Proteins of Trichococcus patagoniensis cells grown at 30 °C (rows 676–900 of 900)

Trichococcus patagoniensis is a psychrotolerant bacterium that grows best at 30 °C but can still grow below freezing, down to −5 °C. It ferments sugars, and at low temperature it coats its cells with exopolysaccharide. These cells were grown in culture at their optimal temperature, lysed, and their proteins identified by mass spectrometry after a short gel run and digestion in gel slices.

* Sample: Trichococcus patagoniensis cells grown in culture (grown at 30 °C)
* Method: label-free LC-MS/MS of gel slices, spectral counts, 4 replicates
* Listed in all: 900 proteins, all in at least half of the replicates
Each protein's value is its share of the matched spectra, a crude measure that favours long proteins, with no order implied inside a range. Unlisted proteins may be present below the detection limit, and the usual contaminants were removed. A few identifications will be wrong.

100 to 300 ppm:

| gene name | name |
| --- | --- |
| addA | ATP-dependent helicase/nuclease subunit A |
| apt | Adenine phosphoribosyltransferase |
| aroD | 3-dehydroquinate dehydratase |
| C8U37_101100 | RNA-binding protein |
| C8U37_101111 | 1,2-diacylglycerol-3-alpha-glucose alpha-1,2-glucosyltransferase |
| C8U37_101126 | Cell division initiation protein |
| C8U37_101132 | 5-bromo-4-chloroindolyl phosphate hydrolysis protein |
| C8U37_101144 | Cysteine desulfurase |
| C8U37_101172 | cysteine desulfurase |
| C8U37_101198 | Cof subfamily protein (Haloacid dehalogenase superfamily)/HAD superfamily hydrolase (TIGR01484 family) |
| C8U37_101228 | Probable peptidoglycan glycosyltransferase FtsW |
| C8U37_101231 | UPF0298 protein C8U37_101231 |
| C8U37_101251 | V/A-type H+-transporting ATPase subunit E |
| C8U37_101262 | protein-serine/threonine phosphatase |
| C8U37_10142 | Thiamine kinase-like enzyme |
| C8U37_10178 | Putative GTP pyrophosphokinase |
| C8U37_10184 | Putative aminopeptidase FrvX |
| C8U37_102131 | Capsular polysaccharide biosynthesis protein CpsC |
| C8U37_102144 | UTP--glucose-1-phosphate uridylyltransferase |
| C8U37_10215 | Zinc transport system ATP-binding protein |
| C8U37_102154 | Glycosyltransferase involved in cell wall biosynthesis |
| C8U37_102170 | Nucleoside triphosphate/diphosphate phosphatase |
| C8U37_1022 | Flavodoxin |
| C8U37_10233 | Lipopolysaccharide/colanic/teichoic acid biosynthesis glycosyltransferase |
| C8U37_1026 | LPXTG-motif cell wall-anchored protein |
| C8U37_103108 | Citrate lyase alpha chain |
| C8U37_103125 | AIPR protein |
| C8U37_103151 | Putative protease |
| C8U37_103171 | ATP-binding cassette subfamily B protein |
| C8U37_103182 | DegV family protein with EDD domain |
| C8U37_10335 | tRNA-dihydrouridine synthase |
| C8U37_10361 | TatD DNase family protein |
| C8U37_10385 | Aminotransferase |
| C8U37_104101 | Glycosidase |
| C8U37_104106 | Putative NBD/HSP70 family sugar kinase |
| C8U37_10415 | Probable phosphoketolase |
| C8U37_10421 | Glycerol dehydrogenase |
| C8U37_10443 | ATP-grasp domain-containing protein |
| C8U37_10480 | LacI family transcriptional regulator |
| C8U37_10483 | Maltose phosphorylase |
| C8U37_10535 | Uncharacterized protein DUF2812 |
| C8U37_10536 | Sodium/proline symporter |
| C8U37_10576 | Glycine zipper family protein |
| C8U37_10578 | Protein YjdM |
| C8U37_106156 | Cell division protein FtsX |
| C8U37_106165 | DegV family protein with EDD domain |
| C8U37_10634 | Uncharacterized protein |
| C8U37_10678 | NAD(P)-dependent dehydrogenase (Short-subunit alcohol dehydrogenase family) |
| C8U37_10696 | Protein involved in sex pheromone biosynthesis |
| C8U37_10735 | Cytoskeletal protein RodZ |
| C8U37_10751 | DNA polymerase III subunit alpha |
| C8U37_10775 | Tetratricopeptide repeat protein |
| C8U37_10794 | GTP cyclohydrolase 1 type 2 homolog |
| C8U37_108121 | Uridine kinase |
| C8U37_10860 | SagB-type dehydrogenase family enzyme |
| C8U37_10868 | Type I restriction enzyme S subunit |
| C8U37_10873 | DNA helicase/exodeoxyribonuclease V subunit B |
| C8U37_10876 | Ferrous iron transport protein B |
| C8U37_109135 | HxlR family transcriptional regulator |
| C8U37_10923 | Single-stranded-DNA-specific exonuclease RecJ |
| C8U37_10973 | Biotin carboxyl carrier protein of acetyl-CoA carboxylase |
| C8U37_1102 | Cd2+/Zn2+-exporting ATPase |
| C8U37_11039 | Amino acid ABC transporter substrate-binding protein (PAAT family) |
| C8U37_11047 | LacI family transcriptional regulator |
| C8U37_1107 | DegV family protein with EDD domain |
| C8U37_11115 | FAD:protein FMN transferase |
| C8U37_11174 | dUTP diphosphatase |
| C8U37_1122 | Rod shape determining protein RodA |
| C8U37_11274 | Nitroreductase |
| C8U37_11278 | RpiR family transcriptional regulator |
| C8U37_1129 | Nitrogen fixation NifU-like protein |
| C8U37_11290 | DUF1349 domain-containing protein |
| C8U37_11310 | DUF951 family protein |
| C8U37_11421 | Uncharacterized protein |
| C8U37_11440 | Ketoacyl reductase |
| C8U37_11450 | pyridoxal kinase |
| C8U37_1156 | FMN reductase (NADPH) |
| C8U37_1158 | Aryl-alcohol dehydrogenase-like predicted oxidoreductase |
| C8U37_11610 | tRNA1(Val) A37 N6-methylase TrmN6 |
| C8U37_11657 | RpiR family transcriptional regulator |
| C8U37_1173 | Aryl-alcohol dehydrogenase-like predicted oxidoreductase |
| C8U37_11747 | Alanine racemase |
| C8U37_11751 | CBS domain-containing protein |
| C8U37_11810 | Uncharacterized protein DUF4230 |
| C8U37_11845 | Serine protease Do |
| C8U37_11928 | Hydroxymethylglutaryl-CoA synthase |
| C8U37_1193 | P-loop uncharacterized protein DUF2791 |
| C8U37_11944 | Phosphinothricin acetyltransferase |
| C8U37_1196 | GntR family transcriptional regulator |
| C8U37_1198 | NCS2 family nucleobase:cation symporter-2 |
| C8U37_12010 | Putative dehydrogenase |
| C8U37_12033 | 6-phospho-beta-glucosidase |
| C8U37_12034 | DegV family protein with EDD domain |
| C8U37_12111 | 6-phospho-beta-glucosidase |
| C8U37_1232 | Nuclease SbcCD subunit C |
| C8U37_12330 | Gluconate kinase (FGGY family) |
| C8U37_12531 | Sugar/nucleoside kinase (Ribokinase family) |
| C8U37_12621 | Peptide/nickel transport system permease protein |
| C8U37_1383 | Replication initiation protein |
| cinA | Putative competence-damage inducible protein |
| cmk | Cytidylate kinase |
| dacA | Diadenylate cyclase |
| folE | GTP cyclohydrolase 1 |
| frr | Ribosome-recycling factor |
| hisF | Imidazole glycerol phosphate synthase subunit HisF |
| metK | S-adenosylmethionine synthase |
| mrnC | Mini-ribonuclease 3 |
| murG | UDP-N-acetylglucosamine--N-acetylmuramyl-(pentapeptide) pyrophosphoryl-undecaprenol N-acetylglucosamine transferase |
| nusG | Transcription termination/antitermination protein NusG |
| proC | Pyrroline-5-carboxylate reductase |
| pyrE | Orotate phosphoribosyltransferase |
| rex | Redox-sensing transcriptional repressor Rex |
| rho | Transcription termination factor Rho |
| rpmF | Large ribosomal subunit protein bL32 |
| rqcH | Rqc2 homolog RqcH |
| rqcP | RQC P-site tRNA stabilizing factor |
| selD | Selenide, water dikinase |
| sepF | Cell division protein SepF |
| sstT | Serine/threonine transporter SstT |
| tmk | Thymidylate kinase |
| trhO | tRNA uridine(34) hydroxylase |
| xerC | Tyrosine recombinase XerC |

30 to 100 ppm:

| gene | name |
| --- | --- |
| ade | Adenine deaminase |
| argB | Acetylglutamate kinase |
| atpC | ATP synthase epsilon chain |
| C8U37_101115 | Penicillin-binding protein 2B |
| C8U37_101159 | Amino acid ABC transporter membrane protein (PAAT family) |
| C8U37_101171 | Peptidase M50-like protein |
| C8U37_101184 | Putative pre-16S rRNA nuclease |
| C8U37_101237 | DNA polymerase III subunit delta |
| C8U37_101253 | V/A-type H+-transporting ATPase subunit F |
| C8U37_10139 | Histidine triad (HIT) family protein |
| C8U37_10160 | Dihydropteroate synthase |
| C8U37_10177 | Adenylate cyclase |
| C8U37_10181 | Pseudouridine synthase |
| C8U37_10187 | Putative hemolysin |
| C8U37_10214 | Zinc transport system substrate-binding protein |
| C8U37_102176 | Fur family peroxide stress response transcriptional regulator |
| C8U37_10257 | Uncharacterized protein |
| C8U37_103101 | AsnC family transcriptional regulator |
| C8U37_103127 | Diketogulonate reductase-like aldo/keto reductase |
| C8U37_10367 | Ribosomal protein S18 acetylase RimI-like enzyme |
| C8U37_10373 | Putative dehydrogenase |
| C8U37_10377 | NAD(P)-dependent dehydrogenase (Short-subunit alcohol dehydrogenase family) |
| C8U37_10399 | Rhodanese-related sulfurtransferase |
| C8U37_104102 | Glucan 1,6-alpha-glucosidase |
| C8U37_104107 | Putative 4-hydroxy-4-methyl-2-oxoglutarate aldolase |
| C8U37_104119 | L-cystine uptake protein TcyP |
| C8U37_10420 | Alanine dehydrogenase |
| C8U37_10427 | S-formylglutathione hydrolase |
| C8U37_10494 | BglG family transcriptional antiterminator |
| C8U37_105101 | Transcriptional regulator |
| C8U37_105132 | Protease-4 |
| C8U37_105135 | Putative membrane protein |
| C8U37_10514 | 2-iminobutanoate/2-iminopropanoate deaminase |
| C8U37_105142 | Threonylcarbamoyl-AMP synthase |
| C8U37_1054 | NAD(P)-dependent dehydrogenase (Short-subunit alcohol dehydrogenase family) |
| C8U37_10583 | SWIM zinc finger protein |
| C8U37_106103 | Uncharacterized protein |
| C8U37_106107 | Amino acid/amide ABC transporter membrane protein 2 (HAAT family) |
| C8U37_106112 | Putative ABC transport system ATP-binding protein |
| C8U37_106113 | Nitroreductase |
| C8U37_106126 | Osmoprotectant transport system permease protein |
| C8U37_106127 | Osmoprotectant transport system substrate-binding protein |
| C8U37_106155 | Two-component system alkaline phosphatase synthesis response regulator PhoP |
| C8U37_1062 | Metalloprotease |
| C8U37_10620 | Effector-binding domain-containing protein |
| C8U37_10692 | Diacylglycerol kinase |
| C8U37_107109 | Uncharacterized protein |
| C8U37_107110 | Uncharacterized protein |
| C8U37_10734 | 3-oxoacyl-[acyl-carrier protein] reductase |
| C8U37_10774 | DNA-binding protein HU |
| C8U37_1081 | Alkyl hydroperoxide reductase C |
| C8U37_108108 | Polyphosphate:AMP phosphotransferase |
| C8U37_1082 | Alkyl hydroperoxide reductase subunit F |
| C8U37_10863 | Subtilisin family serine protease |
| C8U37_109117 | Gas vesicle protein |
| C8U37_109118 | Uncharacterized protein YoxC |
| C8U37_1099 | Zinc metalloprotease |
| C8U37_10996 | PadR family transcriptional regulator PadR |
| C8U37_110107 | PTS system IIB component (Gat family) |
| C8U37_11029 | Sucrose-6-phosphate hydrolase |
| C8U37_112108 | Cys-tRNA(Pro)/Cys-tRNA(Cys) deacylase |
| C8U37_112115 | Divergent PAP2 family protein |
| C8U37_11365 | Replicative DNA helicase |
| C8U37_11412 | RpiR family transcriptional regulator |
| C8U37_11451 | 2-dehydropantoate 2-reductase |
| C8U37_11464 | Uncharacterized protein DUF1788 |
| C8U37_11467 | Uncharacterized protein (TIGR02687 family) |
| C8U37_11537 | ATP-dependent RNA helicase CshA |
| C8U37_11618 | DNA polymerase III delta prime subunit |
| C8U37_1192 | TerB-like protein |
| C8U37_12015 | Virulence factor |
| C8U37_1203 | LacI family transcriptional regulator |
| C8U37_12144 | RpiR family transcriptional regulator |
| C8U37_1217 | Uncharacterized protein |
| C8U37_12322 | Ribonucleoside-diphosphate reductase subunit beta |
| C8U37_1238 | Medium-chain acyl-[acyl-carrier-protein] hydrolase |
| C8U37_12418 | Acetyltransferase |
| C8U37_12530 | HAD superfamily hydrolase (TIGR01549 family) |
| C8U37_1259 | LysM domain-containing protein |
| C8U37_12627 | ATP-dependent DNA helicase RecG |
| C8U37_1267 | Cof subfamily protein (Haloacid dehalogenase superfamily)/HAD superfamily hydrolase (TIGR01484 family) |
| C8U37_1268 | Sensory transduction regulator |
| C8U37_1287 | Uridine phosphorylase |
| C8U37_1304 | UPF0316 protein C8U37_1304 |
| C8U37_13210 | HAD superfamily hydrolase (TIGR01509 family)/HAD superfamily hydrolase (TIGR01549 family) |
| C8U37_1323 | DeoR family transcriptional regulator |
| cca | CCA-adding enzyme |
| fni | Isopentenyl-diphosphate delta-isomerase |
| galK | Galactokinase |
| infA | Translation initiation factor IF-1 |
| lexA | LexA repressor |
| mecA | Adapter protein MecA |
| metE | 5-methyltetrahydropteroyltriglutamate--homocysteine methyltransferase |
| nadD | Probable nicotinate-nucleotide adenylyltransferase |
| panB | 3-methyl-2-oxobutanoate hydroxymethyltransferase |
| prsA | Foldase protein PrsA |
| rbfA | Ribosome-binding factor A |
| recF | DNA replication and repair protein RecF |
| rimM | Ribosome maturation factor RimM |
| rlmN | Probable dual-specificity RNA methyltransferase RlmN |
| rpoE | Probable DNA-directed RNA polymerase subunit delta |
| trmD | tRNA (guanine-N(1)-)-methyltransferase |
| udk | Uridine kinase |